## Nicotinamide mononucleotide adenylyltransferase (POF1) in Saccharomyces cerevisiae

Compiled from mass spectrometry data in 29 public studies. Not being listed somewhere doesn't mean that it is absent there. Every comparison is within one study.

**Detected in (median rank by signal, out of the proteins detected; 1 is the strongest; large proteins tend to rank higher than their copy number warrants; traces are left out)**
- cultured cells  #2300 of 3900 (27 studies, middle half 2100 to 2700)

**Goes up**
- tunicamycin (4 h) vs untreated [wild-type Saccharomyces cerevisiae cells grown in SCD medium]: 4.6-fold (n=4)
- tunicamycin (4 h) vs untreated, in rpn4 deletion cells [wild-type Saccharomyces cerevisiae cells grown in SCD medium]: 3.5-fold (n=4)
- ups1Δ vs wild type [Saccharomyces cerevisiae cells grown in synthetic complete glucose medium]: 1.6-fold (n=4)
- desiccated and rehydrated soluble fraction vs total lysate [clarified lysate of Saccharomyces cerevisiae BY4742 cells from log-phase culture]: 1.6-fold (n=3)
- 8 mM DTT (2 h) vs untreated [whole-cell homogenate of Saccharomyces cerevisiae (strain SSY122) cells grown in SCD medium]: 3.9-fold (n=3)
- 2 ug/ml tunicamycin (3 h) vs untreated [whole-cell homogenate of Saccharomyces cerevisiae (strain SSY122) cells grown in SCD medium]: 4-fold (n=3)
- 37 °C vs 23 °C in wild type [mitochondria isolated from Saccharomyces cerevisiae YPH499 cells]: 1.5-fold (n=4)

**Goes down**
- Sam37 S194E,S199E,T201E phosphomimetic mutant vs wild type, both at 37 °C [mitochondria isolated from Saccharomyces cerevisiae YPH499 cells]: 1.9-fold (n=4)